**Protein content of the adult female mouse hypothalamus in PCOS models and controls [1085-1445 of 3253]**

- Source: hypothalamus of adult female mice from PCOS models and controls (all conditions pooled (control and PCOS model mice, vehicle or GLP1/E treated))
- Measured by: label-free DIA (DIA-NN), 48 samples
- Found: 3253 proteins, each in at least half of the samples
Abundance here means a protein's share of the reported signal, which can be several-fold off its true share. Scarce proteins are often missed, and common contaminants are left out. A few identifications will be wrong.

1085. Them4 — 110 ppm
1086. Pde1b — 110 ppm
1087. Kif21b/Kif21a — 110 ppm
1088. Rgs7 — 110 ppm
1089. Tln1 — 110 ppm
1090. Nudt10/Nudt11 — 110 ppm
1091. Stam — 110 ppm
1092. Pdia4 — 110 ppm
1093. Snx30 — 110 ppm
1094. Babam1 — 110 ppm
1095. Rps6ka2 — 110 ppm
1096. Dnaja1 — 110 ppm
1097. Endog — 110 ppm, found in 45 of 48
1098. Lsm3 — 110 ppm
1099. Ap2s1 — 110 ppm
1100. Ndufa4 — 110 ppm
1101. Dnpep — 110 ppm
1102. Naca — 110 ppm
1103. Pip4k2b — 110 ppm
1104. Gpt — 110 ppm
1105. Gnai2 — 110 ppm
1106. Arl2 — 110 ppm
1107. Aco1 — 110 ppm
1108. Cend1 — 110 ppm
1109. Larp1 — 110 ppm
1110. Lyrm4 — 110 ppm
1111. Rars1 — 100 ppm
1112. Guk1 — 100 ppm
1113. Arfgap1 — 100 ppm
1114. Pfas — 100 ppm
1115. Ctbp1 — 100 ppm
1116. Slc17a7 — 100 ppm
1117. Uqcrc1 — 100 ppm
1118. Eif3g — 100 ppm
1119. Sec31a — 100 ppm
1120. Sec23ip — 100 ppm
1121. Ide — 100 ppm
1122. Farsa — 100 ppm
1123. Anp32e — 100 ppm
1124. Epn2 — 100 ppm
1125. Ehd1 — 100 ppm
1126. Snx6 — 100 ppm
1127. Mark3/Mark1 — 100 ppm
1128. Csad — 100 ppm
1129. Pcca — 100 ppm
1130. Slk — 100 ppm
1131. Fah — 100 ppm
1132. Purb — 100 ppm
1133. Pip5k1c — 100 ppm
1134. Tbcel — 100 ppm
1135. Eprs1 — 100 ppm
1136. Dnajc8 — 100 ppm
1137. Btf3l4 — 100 ppm
1138. Rab23 — 100 ppm
1139. Gapvd1 — 100 ppm
1140. Vamp2 — 100 ppm
1141. Cnpy2 — 100 ppm
1142. Atp6v1g2 — 100 ppm
1143. Abcf1 — 100 ppm, found in 47 of 48
1144. Arfip2 — 100 ppm
1145. Atp2a2 — 100 ppm
1146. Nckipsd — 100 ppm
1147. Adrm1 — 100 ppm
1148. Csde1 — 100 ppm
1149. Txndc12 — 99 ppm
1150. Gaa — 99 ppm
1151. Pdxdc1 — 99 ppm
1152. Inpp5f — 99 ppm, found in 47 of 48
1153. Cetn2 — 99 ppm
1154. Pef1 — 99 ppm
1155. Git1 — 99 ppm
1156. Ubfd1 — 99 ppm
1157. Smap2 — 98 ppm
1158. Clip1 — 97 ppm
1159. Ppp1r9b — 97 ppm
1160. Puf60 — 97 ppm
1161. Nudt5 — 97 ppm
1162. Atp5if1 — 97 ppm
1163. Ak2 — 97 ppm
1164. Eif2s1 — 96 ppm
1165. Mpp1 — 96 ppm
1166. Eif2s2 — 96 ppm
1167. Calu — 96 ppm
1168. Map2k4 — 96 ppm
1169. Gstt1 — 96 ppm
1170. Carmil2 — 96 ppm
1171. Aplp1 — 96 ppm
1172. Ccdc6 — 95 ppm
1173. Gnl1 — 95 ppm
1174. Eif3k — 95 ppm
1175. Rpl17 — 95 ppm
1176. Rpl10a — 95 ppm
1177. Atp5me — 95 ppm
1178. Ppm1b — 95 ppm
1179. Hibch — 94 ppm
1180. Lmnb2 — 94 ppm
1181. Prune2 — 94 ppm
1182. Pitpnc1 — 94 ppm
1183. Caprin1 — 94 ppm
1184. Ube2v2 — 94 ppm
1185. Snx4 — 94 ppm
1186. Scrn3 — 93 ppm
1187. Epm2aip1 — 93 ppm
1188. Hadha — 93 ppm
1189. Wdr7 — 93 ppm
1190. Rgs6 — 93 ppm
1191. Drg2 — 93 ppm
1192. Trim3 — 93 ppm
1193. Ube2r2 — 93 ppm
1194. Nudt16 — 93 ppm
1195. Dmtn — 93 ppm
1196. Sh3kbp1 — 93 ppm
1197. Carhsp1 — 93 ppm
1198. Lysmd2 — 93 ppm
1199. Mat2a — 93 ppm
1200. Timm13 — 93 ppm
1201. Lonp1 — 93 ppm
1202. Bola1 — 92 ppm
1203. Arl6ip5 — 92 ppm
1204. Exoc2 — 92 ppm
1205. Map6d1 — 92 ppm
1206. Ensa — 92 ppm
1207. Brsk2 — 92 ppm
1208. Lgals1 — 92 ppm
1209. Prune1 — 91 ppm
1210. F8a1 — 91 ppm
1211. Pfkfb2 — 91 ppm
1212. As3mt — 90 ppm
1213. Fnta — 90 ppm
1214. Nipsnap2 — 90 ppm
1215. Araf/Braf — 90 ppm
1216. Hspa1a — 90 ppm
1217. Snx27 — 90 ppm
1218. Farsb — 90 ppm
1219. Rab5a — 90 ppm
1220. Prmt1 — 89 ppm
1221. Acsbg1 — 89 ppm
1222. Aarsd1 — 89 ppm
1223. Rab2a — 89 ppm
1224. Cep170 — 89 ppm
1225. Khdrbs1 — 89 ppm
1226. Ezr — 89 ppm
1227. Uap1l1 — 89 ppm
1228. Hgs — 89 ppm
1229. Aamdc — 89 ppm
1230. Sparcl1 — 89 ppm
1231. Nfu1 — 88 ppm
1232. Ap3s1 — 88 ppm
1233. Chmp4b — 88 ppm
1234. Tbc1d24 — 88 ppm
1235. Cmpk2 — 88 ppm
1236. Ppt1 — 88 ppm
1237. Alad — 88 ppm
1238. Rhoc/Rhoa — 88 ppm
1239. Serpinb6 — 88 ppm
1240. Dcun1d1 — 88 ppm
1241. U2af2 — 87 ppm
1242. Thumpd1 — 87 ppm
1243. Fam98b — 87 ppm
1244. Ppib — 87 ppm
1245. Gripap1 — 87 ppm
1246. Hmgcs1 — 87 ppm
1247. Nedd4 — 87 ppm
1248. Dnajb1 — 87 ppm
1249. Dcps — 87 ppm
1250. Rps7 — 87 ppm
1251. Kng1 — 86 ppm
1252. Sh3glb1 — 86 ppm
1253. Lsm8 — 86 ppm, found in 47 of 48
1254. Relch — 86 ppm
1255. Bub3 — 86 ppm
1256. Nae1 — 86 ppm
1257. Prxl2a — 86 ppm
1258. Atp1b3 — 86 ppm
1259. Igsf8 — 86 ppm
1260. Ahi1 — 86 ppm
1261. Eif2s3x — 85 ppm
1262. Rab27b — 85 ppm
1263. Uba2 — 85 ppm
1264. Atp1a1 — 85 ppm
1265. Sec14l2 — 85 ppm
1266. Fga — 85 ppm
1267. Etf1 — 85 ppm
1268. Paip1 — 85 ppm
1269. Rps3a — 85 ppm
1270. Nif3l1 — 85 ppm
1271. Camk4 — 85 ppm
1272. Pgm3 — 84 ppm
1273. Iscu — 84 ppm
1274. Ca1 — 84 ppm
1275. Arsb — 84 ppm
1276. Cbr3 — 84 ppm
1277. Chl1 — 84 ppm
1278. Gart — 84 ppm
1279. Washc2 — 83 ppm
1280. Hint3 — 83 ppm
1281. Acad9 — 83 ppm
1282. Clu — 83 ppm
1283. Ppm1h — 83 ppm
1284. Arhgap6 — 83 ppm
1285. Rasal1 — 83 ppm
1286. Macf1 — 83 ppm
1287. Mpst — 83 ppm
1288. Hap1 — 83 ppm
1289. Ddx39a/Ddx39b — 83 ppm
1290. Ppp1cb — 83 ppm
1291. Pdcd6 — 83 ppm
1292. Msn — 83 ppm
1293. Sec23a — 82 ppm
1294. Vars1 — 82 ppm
1295. Srsf1 — 82 ppm
1296. Myl6 — 82 ppm
1297. Psmd1 — 82 ppm
1298. Snrpd3 — 82 ppm
1299. Tcea1 — 82 ppm
1300. Apex1 — 82 ppm
1301. Mettl26 — 82 ppm
1302. Rabl6 — 82 ppm
1303. Gsk3a — 82 ppm
1304. Hsd17b10 — 81 ppm
1305. Eif3e — 81 ppm
1306. Rab5c — 81 ppm
1307. Actn1 — 81 ppm
1308. Nqo2 — 81 ppm
1309. Ppp1r2 — 81 ppm
1310. Cryl1 — 81 ppm
1311. Nit2 — 81 ppm
1312. Naa15 — 81 ppm
1313. Cd200 — 81 ppm
1314. Mtatp8 — 81 ppm
1315. Pick1 — 80 ppm
1316. Ppp1r21 — 80 ppm
1317. Twf2 — 80 ppm
1318. Pde2a — 80 ppm
1319. Lsm6 — 80 ppm
1320. Iars1 — 80 ppm
1321. Ptrhd1 — 80 ppm
1322. Rabep1 — 80 ppm
1323. Prrt2 — 80 ppm
1324. Brox — 80 ppm
1325. Myo5a — 80 ppm
1326. Pdcd5 — 80 ppm
1327. Fech — 80 ppm
1328. Tsnax — 79 ppm
1329. Pakap — 79 ppm
1330. Hook3 — 79 ppm
1331. Inpp1 — 79 ppm
1332. Dnajb7 — 79 ppm
1333. Gsr — 79 ppm
1334. Sgsm1 — 79 ppm
1335. Necap2 — 78 ppm, found in 33 of 48
1336. Pde6d — 78 ppm
1337. Eif3b — 78 ppm
1338. Camk1 — 78 ppm
1339. Ap1g1 — 78 ppm
1340. Pbdc1 — 78 ppm
1341. Snu13 — 78 ppm
1342. Tpm2 — 78 ppm
1343. Pdcd10 — 78 ppm
1344. Osbpl1a — 78 ppm
1345. Ppa2 — 77 ppm
1346. Nqo1 — 77 ppm
1347. Ruvbl2 — 77 ppm
1348. Mdp1 — 76 ppm
1349. Ddx3y/Ddx3x — 76 ppm
1350. Mthfd1l — 76 ppm
1351. Dcaf7 — 76 ppm
1352. Ccar2 — 76 ppm
1353. Ddah2 — 76 ppm
1354. Tnpo1/Tnpo2 — 76 ppm
1355. Dlg4 — 76 ppm
1356. Sik3 — 76 ppm
1357. Tmx4 — 76 ppm
1358. Psip1 — 76 ppm
1359. Eci2 — 75 ppm
1360. Bag5 — 75 ppm
1361. Q8C3W1, Uncharacterized protein C1orf198 homolog — 75 ppm
1362. Atp5pd — 75 ppm
1363. Ckap5 — 75 ppm
1364. Pdpk1 — 75 ppm
1365. Clvs2/Clvs1 — 75 ppm
1366. Bag6 — 75 ppm
1367. Rpl15 — 75 ppm
1368. Tacc2 — 75 ppm
1369. Hyou1 — 75 ppm
1370. Atp8a1 — 75 ppm
1371. Stxbp6 — 75 ppm
1372. Kif3a — 75 ppm
1373. Pex5l — 75 ppm
1374. Eif4g2 — 74 ppm
1375. Rabgap1 — 74 ppm
1376. Dnm2 — 74 ppm
1377. Dync1i2 — 74 ppm
1378. Rab3gap2 — 74 ppm
1379. Arf6 — 74 ppm
1380. Ptgds — 73 ppm
1381. Ctsb — 73 ppm
1382. Uqcrb — 73 ppm
1383. Rpl38 — 73 ppm, found in 47 of 48
1384. Cadm3 — 73 ppm
1385. Rcn2 — 73 ppm
1386. Nudcd2 — 73 ppm
1387. Smarcc2 — 72 ppm
1388. Bzw1 — 72 ppm
1389. Rps18 — 72 ppm
1390. Lrsam1 — 72 ppm
1391. Xpnpep1 — 72 ppm
1392. Exoc7 — 72 ppm
1393. Clint1 — 72 ppm
1394. Gstm7 — 72 ppm
1395. Ap3s2 — 72 ppm
1396. Mpi — 72 ppm
1397. Ist1 — 72 ppm
1398. Cfdp1 — 72 ppm
1399. Arcn1 — 71 ppm
1400. Aacs — 71 ppm
1401. Gsn — 71 ppm
1402. Dlg3 — 71 ppm
1403. Avl9 — 71 ppm
1404. Nol3 — 71 ppm
1405. Papss2 — 71 ppm
1406. Ndufv2 — 71 ppm
1407. Prpf19 — 71 ppm
1408. Clns1a — 71 ppm
1409. Actr3b — 71 ppm
1410. Fkbp1b — 71 ppm
1411. Itsn1 — 71 ppm
1412. Dnajb4 — 70 ppm
1413. Rpl4 — 70 ppm
1414. Ggps1 — 70 ppm
1415. Stx1a — 70 ppm
1416. Rac1 — 70 ppm
1417. Arrb1 — 70 ppm
1418. Kctd12 — 70 ppm
1419. Armc6 — 70 ppm
1420. Scp2 — 69 ppm
1421. Ubl4a — 69 ppm
1422. Mtcl3 — 69 ppm
1423. Nt5m — 69 ppm
1424. Impdh2 — 69 ppm
1425. Gna11/Gnaq — 69 ppm
1426. Arfip1 — 69 ppm
1427. Nt5c3b — 69 ppm
1428. Acbd6 — 69 ppm
1429. Sqstm1 — 68 ppm
1430. Uck1 — 68 ppm
1431. Clasp2 — 68 ppm
1432. Rab9a — 68 ppm
1433. Dctn4 — 68 ppm
1434. Cacna2d1 — 68 ppm
1435. Arhgap35 — 68 ppm
1436. Nceh1 — 68 ppm
1437. Rims3 — 68 ppm
1438. Bcas3 — 68 ppm
1439. Dhdh — 67 ppm
1440. Ahcyl2/Ahcyl1 — 67 ppm, found in 47 of 48
1441. Dnal1 — 67 ppm
1442. Eif3l — 67 ppm
1443. Arl1 — 67 ppm
1444. Map9 — 67 ppm, found in 43 of 48
1445. Ppp1r12a — 67 ppm